# Mus musculus Crmp1 (Dihydropyrimidinase-related protein 1)

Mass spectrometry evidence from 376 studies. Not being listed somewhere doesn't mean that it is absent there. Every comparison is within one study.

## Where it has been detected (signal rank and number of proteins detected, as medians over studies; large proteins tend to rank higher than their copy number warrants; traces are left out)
  cortical neurons (Mus musculus with West Nile virus) — rank 12 of 4800 (1 study)
  mixed forebrain culture — rank 11 of 3300 (1 study)
  embryonic cerebral cortex — rank 30 of 6200 (2 studies, 23 to 36)
  cortical neurons — rank 28 of 4900 (9 studies, middle half 18 to 59)
  cortico-hippocampal neurons — rank 25 of 3800 (1 study)
  primary neurons — rank 34 of 5000 (2 studies)
  cultured hippocampal neurons — rank 40 of 4400 (1 study)
  cerebral cortex — rank 53 of 4400 (16 studies, middle half 41 to 82)
  hippocampal neurons — rank 76 of 8000 (1 study)
  cortical cultures (Mus musculus with Human alphaherpesvirus 1) — rank 61 of 4100 (1 study)
  hippocampal slice culture — rank 44 of 1800 (1 study)
  midbrain — rank 87 of 5100 (1 study)
  hypothalamus — rank 75 of 3300 (9 studies, middle half 37 to 130)
  neocortex — rank 95 of 5100 (1 study)
  brain — rank 95 of 4300 (47 studies, middle half 62 to 150)
  thoracic aorta — rank 130 of 7900 (1 study)
  hippocampus — rank 98 of 4000 (50 studies, middle half 74 to 140)
  Purkinje cells — rank 84 of 2600 (1 study)
  striatum — rank 120 of 4700 (11 studies, middle half 100 to 170)
  NSC-34 cells — rank 140 of 6300 (1 study)
  corpus callosum — rank 130 of 5100 (2 studies, 110 to 150)
  thalamus — rank 130 of 5200 (2 studies, 94 to 170)
  cerebellum — rank 120 of 3400 (13 studies, middle half 68 to 140)
  nucleus accumbens — rank 86 of 1700 (4 studies, 42 to 100)
  neural retina — rank 180 of 6200 (2 studies, 37 to 320)
  ventral tegmental area — rank 130 of 3200 (1 study)
  motor cortex — rank 110 of 2100 (1 study)
  caudate putamen — rank 90 of 1500 (1 study)
  dentate gyrus — rank 160 of 4700 (1 study)
  frontal cortex — rank 160 of 4200 (3 studies, 140 to 170)
  cortex — rank 120 of 2500 (5 studies, 43 to 460)
  forebrain excitatory neurons — rank 170 of 4700 (1 study)
  medial forebrain bundle — rank 98 of 1500 (1 study)
  hippocampal CA pyramidal cell layer — rank 170 of 3800 (1 study)
  brainstem — rank 210 of 5000 (2 studies, 88 to 330)
  medial prefrontal cortex — rank 150 of 2400 (1 study)
  dentate gyrus granule cell layer — rank 190 of 3700 (1 study)
  ventral mesencephalon — rank 120 of 1500 (1 study)
  cortical cultures — rank 170 of 2700 (2 studies, 58 to 280)
  neuroblastoma tumor — rank 300 of 8200 (2 studies, 250 to 340)
  inhibitory forebrain neurons — rank 200 of 3800 (1 study)
  embryo head — rank 280 of 7400 (1 study)
  prefrontal cortex — rank 250 of 5600 (4 studies, 61 to 330)
  retina — rank 220 of 3000 (16 studies, middle half 170 to 270)
  sciatic nerve — rank 230 of 3300 (3 studies, 100 to 1900)
  forebrain — rank 310 of 4700 (2 studies, 79 to 550)
  spinal cord — rank 300 of 3300 (6 studies, 45 to 670)
  retinal progenitor cells — rank 360 of 4700 (1 study)
  suprachiasmatic nucleus — rank 200 of 1500 (1 study)
  B16-F10 cells — rank 520 of 7400 (1 study)
  spinal cord stem cell cultures — rank 450 of 4900 (1 study)
  neural progenitor cells — rank 440 of 4600 (2 studies, 68 to 820)
  tendon — rank 320 of 2300 (1 study)
  ML-1 cells — rank 590 of 7000 (1 study)
  γδT17 cells — rank 630 of 6100 (1 study)
  cerebral microvessels — rank 400 of 2300 (1 study)
  tail tendon — rank 410 of 2300 (1 study)
  Neuro-2a cells — rank 640 of 5200 (4 studies, 430 to 800)
  T cells — rank 600 of 4000 (3 studies, 400 to 2100)
  cardiomyocytes — rank 740 of 5500 (1 study)
  brain interstitial fluid — rank 230 of 510 (1 study)
  lung tumor — rank 750 of 5000 (2 studies, 280 to 1200)
  circle of Willis — rank 710 of 4000 (1 study)
  brown adipose tissue — rank 940 of 6100 (3 studies, 920 to 5300)
  cortical projection neurons — rank 460 of 1400 (1 study)
  hippocampal graft (Homo sapiens with Mus musculus) — rank 1100 of 7600 (1 study)
  olfactory bulb — rank 770 of 3600 (3 studies, 160 to 990)
  neural stem cells — rank 760 of 3600 (4 studies, 320 to 2700)
  cone photoreceptors — rank 440 of 1100 (1 study)
  E0771 cells — rank 1100 of 6000 (1 study)
  bEnd.3 cells — rank 1100 of 5300 (2 studies, 770 to 1400)
  astrocytes — rank 1200 of 6200 (1 study)
  induced regulatory T cells — rank 960 of 3800 (1 study)
  head — rank 1200 of 5800 (1 study)
  pancreatic islets — rank 1300 of 5900 (5 studies, 370 to 2400)
  cancer-associated fibroblasts — rank 1200 of 5500 (1 study)
  right atrium — rank 1300 of 5500 (1 study)
  posterior presomitic mesoderm — rank 1500 of 7400 (1 study)
  cortical astrocytes — rank 1500 of 6500 (1 study)
  CGR8 cells — rank 1400 of 6000 (1 study)
  T-cell blasts — rank 1200 of 4100 (1 study)
  pluripotent stem cells — rank 1600 of 7000 (1 study)
  B16 cells — rank 1500 of 5600 (1 study)
  embryo — rank 1500 of 5700 (1 study)
  Th2 cells — rank 1800 of 7100 (1 study)
  cytotoxic T cells — rank 1700 of 6700 (4 studies, 890 to 3100)
  right ventricle — rank 1500 of 5000 (2 studies, 550 to 2500)
  left ventricle — rank 1600 of 4900 (2 studies, 540 to 2700)
  anterior presomitic mesoderm — rank 2000 of 7500 (1 study)
  embryonic stem cells — rank 1600 of 4900 (20 studies, middle half 1300 to 2400)
  somites — rank 2100 of 7500 (1 study)
  distal colon — rank 1800 of 6000 (1 study)
  reticulocytes — rank 1200 of 2500 (1 study)
  LLC cells — rank 1900 of 5500 (1 study)
  proximal colon — rank 2000 of 5900 (1 study)
  CD8+ T cells — rank 2100 of 6600 (7 studies, 970 to 3100)
  peripheral nerve — rank 1400 of 2900 (1 study)
  quadriceps muscle — rank 1500 of 3100 (1 study)
  blood plasma — rank 1300 of 2400 (1 study)
  gastruloids — rank 1900 of 5000 (1 study)
  left atrium — rank 2000 of 5500 (1 study)
  brain endothelial cells — rank 2400 of 7200 (1 study)
  large intestine — rank 2500 of 7300 (1 study)
  heart left ventricle — rank 2200 of 5100 (1 study)
  jejunum — rank 2700 of 7600 (2 studies, 1400 to 4100)
  CD4+ T cells — rank 2900 of 7100 (7 studies, 2600 to 4900)
  cardiac outflow tract — rank 2800 of 6200 (1 study)
  colon — rank 3200 of 8200 (4 studies, 1100 to 4700)
  microglia — rank 2800 of 6000 (5 studies, 220 to 4300)
  small intestine — rank 2600 of 5200 (1 study)
  stomach — rank 3300 of 7700 (3 studies, 3000 to 4200)
  cortical GFP-negative cells — rank 2400 of 3900 (2 studies, 1600 to 3300)
  MIN6 cells — rank 3000 of 5600 (2 studies, 2000 to 4000)
  intestine — rank 3700 of 8000 (1 study)
  lung — rank 3700 of 7700 (2 studies, 1300 to 6100)
  cecum — rank 2700 of 4200 (1 study)
  spermatogonia — rank 3300 of 5900 (2 studies, 2100 to 4500)
  naive CD4+ T cells — rank 2900 of 4500 (1 study)
  lymph node T cells — rank 3800 of 7000 (1 study)
  colon (Mus musculus with Citrobacter rodentium) — rank 3200 of 4700 (1 study)
  ileum — rank 3700 of 6100 (1 study)
  subcutaneous white adipose tissue — rank 4200 of 6100 (1 study)
  adipose tissue — rank 4300 of 6500 (1 study)
  subcutaneous adipose tissue — rank 5200 of 8700 (1 study)

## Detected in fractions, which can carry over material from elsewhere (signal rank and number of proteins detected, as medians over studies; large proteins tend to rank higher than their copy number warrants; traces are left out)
  cortical neurons, axons — rank 21 of 1100 (1 study)
  hippocampus, FACS-sorted mossy fiber synaptosomes — rank 35 of 2400 (1 study)
  brain, synaptic vesicles — rank 42 of 3100 (1 study)
  hippocampus, cytosol — rank 91 of 7800 (1 study)
  cerebral cortex, cytosol — rank 100 of 8200 (1 study)
  cerebral cortex, synaptoneurosomes — rank 110 of 5500 (2 studies, 44 to 180)
  synaptosomes — rank 76 of 2300 (2 studies, 56 to 96)
  cerebellar neurons, axons — rank 60 of 1100 (1 study)
  cortical cultures, culture medium (Mus musculus with Human alphaherpesvirus 1) — rank 94 of 2600 (1 study)
  hippocampus, soluble fraction — rank 75 of 1500 (1 study)
  cortical cultures, culture medium — rank 100 of 2500 (1 study)
  brain, synaptoneurosomes — rank 140 of 4300 (1 study)
  cerebral cortex, synaptosomes — rank 150 of 4800 (3 studies, 44 to 190)
  cerebral cortex, synaptic fraction — rank 110 of 1700 (1 study)
  hippocampus, synaptosomes — rank 170 of 3900 (6 studies, 72 to 720)
  striatum, synaptosomes — rank 250 of 7800 (1 study)
  cerebellum, synaptic membranes — rank 160 of 3000 (1 study)
  hippocampus, P2 membrane fraction — rank 160 of 2900 (1 study)
  hippocampus, plaque penumbra 2 — rank 69 of 440 (1 study)
  inferior colliculus, synaptosome-enriched P2 fraction — rank 240 of 4700 (1 study)
  hippocampus, senile plaques — rank 56 of 250 (1 study)
  hippocampus, plaque penumbra 1 — rank 71 of 360 (1 study)
  retina, membranes — rank 270 of 4200 (1 study)
  forebrain, integral membranes — rank 200 of 1900 (1 study)
  brain, mitochondria — rank 220 of 2400 (3 studies, 220 to 460)
  prefrontal cortex, synaptic membranes — rank 260 of 3100 (1 study)
  brain, extracellular vesicles — rank 170 of 1300 (5 studies, 28 to 370)
  brain, synaptosomes — rank 200 of 1800 (1 study)
  cortical neurons, membranes — rank 210 of 1900 (1 study)
  striatum, synaptic membranes — rank 250 of 2700 (2 studies, 170 to 340)
  hippocampus, autophagic vesicles — rank 230 of 1800 (1 study)
  hippocampus, synaptic membranes — rank 310 of 2900 (1 study)
  striatum, extracellular vesicles — rank 180 of 790 (1 study)
  brain, membranes — rank 400 of 3700 (4 studies, 120 to 580)
  brain, myelin — rank 160 of 600 (4 studies, 68 to 330)
  brain and spinal cord, myelin — rank 460 of 4400 (1 study)
  striatum, crude synaptosomes — rank 220 of 830 (1 study)
  striatum synaptosomes, synaptosomes — rank 400 of 2500 (1 study)
  SCLC cells, extracellular vesicles — rank 410 of 2300 (1 study)
  brain endothelial cells, extracellular vesicles — rank 640 of 4900 (1 study)
  neocortex, 80S ribosomes — rank 510 of 2200 (1 study)
  cortical neuron neurites, neurites — rank 860 of 4500 (1 study)
  E0771 LM2 cells, plasma membrane — rank 760 of 3300 (1 study)
  frontal cortex, synaptosomes — rank 770 of 3100 (1 study)
  brain, nucleus — rank 810 of 3100 (1 study)
  bone marrow, membranes — rank 1400 of 8900 (1 study)
  retina outer nuclear layer, outer nuclear layer — rank 880 of 3200 (1 study)
  cortical neuron soma, soma — rank 1600 of 5800 (1 study)
  brain microvessels, microvascular fragments — rank 2400 of 9100 (1 study)
  bone marrow, cytoplasm — rank 2400 of 8000 (1 study)

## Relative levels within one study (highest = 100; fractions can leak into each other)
  telencephalon 100, cerebellum 75, heart 38, skeletal muscle 36, down to kidney 31
  brain 100, liver 9, kidney 8
  brain 100, liver 11, kidney 8
  brain 100, large intestine 5, small intestine 4, stomach 3, down to spleen 1
  fractions of neural stem cells: cytosol 100, whole 66, nucleus 16
  retina 100, cone photoreceptors 94, rod photoreceptors 7

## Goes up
  mouse embryonic fibroblasts and early iPSC colonies during reprogramming with Yamanaka factors | day 3 vs day 0 of reprogramming, CYLD-deficient | 2.2x (n=3)
  mouse embryonic stem cells (E14TG2a) differentiated towards epiblast-like cells | 24 h of epiblast-like cell induction vs untreated | 4.5x (n=4)
  mouse embryonic stem cells (E14TG2a) differentiated towards epiblast-like cells | 48 h of epiblast-like cell induction vs untreated | 6.5x (n=4)
  mouse embryonic stem cells (E14TG2a) differentiated towards epiblast-like cells | 72 h of epiblast-like cell induction vs untreated | 12x (n=4)
  mouse E14Tg2a embryonic stem cells | serum/LIF steady state vs 2iL ground state | 4.9x (n=3)
  mouse E14Tg2a embryonic stem cells | epiblast-like stem cells (72 h) vs 2iL ground state | 12x (n=3)
  mouse E14Tg2a embryonic stem cells | 2iL to serum/LIF for 1 day vs 2iL | 2.8x (n=3)
  mouse E14Tg2a embryonic stem cells | 2iL to serum/LIF for 3 days vs 2iL | 10x (n=3); this study has 5 more such comparisons
  female 1.8 XX mouse embryonic stem cells | XO vs XX wild type | 2.2x (n=6)
  female 1.8 XX mouse embryonic stem cells | Klhl13 and Dusp9 heterozygous deletion vs XX wild type | 1.5x (n=6)
  mouse embryonic stem cell-derived gastruloids | 48 h vs 0 h | 2.2x (n=3)
  mouse embryonic stem cell-derived gastruloids | 72 h vs 0 h | 2.3x (n=3)
  mouse embryonic stem cell-derived gastruloids | 96 h vs 0 h | 2.4x (n=3)
  mouse embryonic stem cell-derived gastruloids | 120 h vs 0 h | 2.4x (n=3)
  livers of adult female mice after 24 h fasting | hepatocyte Tsc1 knockout with RagA GTP vs wild type | 1.3x (n=4)
  neocortex lysate of CD-1 mice | E15.5 vs E14 | 2x (n=3)
  polysome fraction from neocortex of CD-1 mice | E17 vs E15.5 | 1.6x (n=3)
  pancreas of mice | cerulein-induced acute pancreatitis vs sham | 1.8x (n=6)

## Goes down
  myelin purified from brains of mice | Fa2h knockout vs wild type, at 13 months of age | 1.7x (n=3)
  brain of mice | aged vs postnatal day 25 | 2.5x (n=3)
  brain of C57BL/6J mice | 4 weeks vs 1 week of age | 1.9x (n=9)
  crude synaptic vesicle fraction from brains of mice | 3 months vs 1 month old, wild type | 1.9x (n=3)
  crude synaptic vesicle fraction from brains of mice | 10 months vs 1 month old, wild type | 1.9x (n=3)
  primary CD4+ T cells from mice transduced with a Foxk1 vector vs primary CD4+ T cells from mice transduced with an empty vector | FOXK1 overexpression vs empty vector, both activated with CD3/CD28 for 24 h | 1.5x (n=4)
  primary CD4+ T cells from mice transduced with an empty vector | CD3/CD28 activation for 24 h vs non-stimulated, empty vector | 2.1x (n=4)
  primary CD4+ T cells from mice transduced with an empty vector | CD3/CD28 activation for 48 h vs non-stimulated, empty vector | 3.5x (n=4)
  mouse embryonic fibroblasts and early iPSC colonies during reprogramming with Yamanaka factors | CYLD-deficient vs wild-type, day 4 of reprogramming | 1.6x (n=3)
  46C mouse embryonic stem cells | 2i + LIF medium vs serum + LIF medium | 3.6x (n=2)
  heart tissue of mice | heterozygous Chchd10 mutant knock-in vs wild type | 1.3x (n=4)
  allograft tumors of mouse melanoma cells grown in C57BL/6 mice | Ndufs4 knockout vs non-targeting control | 1.7x (n=4)
  in vitro cultured undifferentiated spermatogonia from mouse testis | retinoic acid (36 h) vs untreated | 1.5x (n=3)
  synaptic membrane fraction from striatum of mice | glutamatergic neuron-specific Fbxo7 knockout vs wild type | 1.8x (n=3)
  murine T cells | hypoxia vs normoxia, wild type | 1.6x (n=4)
  murine T cells | IRE1 knockout vs wild type | 1.5x (n=3)

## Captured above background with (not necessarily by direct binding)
  anti-PKA phospho-substrate (RRXS/T) pull-downs from wild-type mouse brain | PKA phospho-substrate antibody pull-down vs IgG control | 2.6x (n=4)
  anti-14-3-3θ pull-downs from cortex of 3-month-old mice vs rabbit IgG control pull-downs from cortex of 3-month-old mice | anti-14-3-3θ pull-down vs rabbit IgG pull-down in Cre control mice | 3.9x (n=12)
  immunoprecipitates from lysed sciatic dorsal root ganglia of adult mice | AMPK-alpha pull-down vs normal IgG pull-down, after sham injury | 13x (n=2)
  immunoprecipitates from lysed sciatic dorsal root ganglia of adult mice | AMPK-alpha pull-down vs normal IgG pull-down, after sciatic nerve axotomy | 22x (n=2)
  ChIP pull-downs of crosslinked chromatin from mouse R1E embryonic stem cells | TRF2 ChIP vs IgG ChIP | quantified only in TRF2 ChIP (n=4)
  streptavidin pull-downs from medial forebrain bundle of adult mice with APEX2 expressed in dopaminergic neurons | APEX2 labeling vs APEX2-negative control | 3.2x (n=4)
  streptavidin pull-downs from striatum of adult mice with APEX2 expressed in dopaminergic neurons | APEX2 labeling vs APEX2-negative control | 6.6x (n=4)
  streptavidin pull-downs from ventral midbrain of adult mice with APEX2 expressed in dopaminergic neurons | APEX2 labeling vs APEX2-negative control | 3.7x (n=4)

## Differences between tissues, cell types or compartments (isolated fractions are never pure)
  Mus musculus | isolated brain endothelial cells vs full brain tissue | 90x lower (n=4)
  Mus musculus | GFP-positive interneurons vs GFP-negative cells, both from sham mice | 6.2x higher (n=6)
  Mus musculus | GFP-positive interneurons vs GFP-negative cells, both sham | 8.5x higher (n=6)
  FACS-sorted cells from mouse embryonic stem cell-derived gastruloids | BFP-positive vs reporter-negative cells | 3.3x lower (n=3)
  FACS-sorted cells from mouse embryonic stem cell-derived gastruloids | RFP-positive vs reporter-negative cells | 2.5x lower (n=3)
  Mus musculus | kidney vs brain | 13x lower (n=2)
  Mus musculus | kidney vs brain | 12x lower (n=2)
  Mus musculus | liver vs brain | 12x lower (n=2)
  Mus musculus | liver vs brain | 9.5x lower (n=2)
  mouse neural stem cells | nucleus vs whole cell input | 4x lower (n=4)
  mouse neural stem cells | nucleus vs cytosol | 6.1x lower (n=4)
  Mus musculus | outer nuclear layer vs photoreceptor segments, in control mice | 4x higher (n=6)
  Mus musculus T-cell blasts | exosomes vs parental cell lysate | 3.5x lower (n=3)
  Mus musculus T-cell blasts | CD8+ vs CD4+ T-cell blast lysate | 2.5x lower (n=3)

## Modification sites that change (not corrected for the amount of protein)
  S518 phosphorylation (P97427): mouse embryonic stem cells (E14TG2a) differentiated towards epiblast-like cells | 72 h of epiblast-like cell induction vs untreated | quantified only in 72 h (n=4)
  S518 phosphorylation (P97427): hippocampus of 4-week-old mice | TrkC D240A;D242A knock-in vs wild type | 1.3x higher (n=4)
  S522 phosphorylation (P97427): mouse NMuMG mammary epithelial cells stably expressing the indicated construct | Fgfr2 lacking exon 18 overexpression vs GFP | 2.7x higher (n=4)
  S522 phosphorylation (P97427): mouse NMuMG mammary epithelial cells stably expressing the indicated construct | Fgfr2 lacking exon 18 vs full-length Fgfr2 | 1.9x higher (n=4)
  S542 phosphorylation (P97427): brain (anterior left hemisphere) of mice | P301S (PS19) tauopathy model vs wild type | 2.3x higher (n=4)
  S8 phosphorylation (P97427): brain hemispheres of mice | K3 tauopathy transgenic vs wild type, both vehicle-treated | 1.4x higher (n=4)
  S8 phosphorylation (P97427): left brain hemisphere (without cerebellum) of male mice | K3 tauopathy model vs wild type, both vehicle-treated | 1.4x higher (n=4)
  S8 phosphorylation (P97427): cortex of 4-6 week-old mice | TrkC D240A;D242A knock-in vs wild type | 1.4x lower (n=4)
  S8 phosphorylation (P97427): isolated pancreatic islets of mice | norepinephrine (30 min) vs untreated | 1.4x lower (n=3)
  T509 phosphorylation (P97427): brain hemispheres of mice | K3 tauopathy transgenic vs wild type, both vehicle-treated | 1.5x higher (n=4)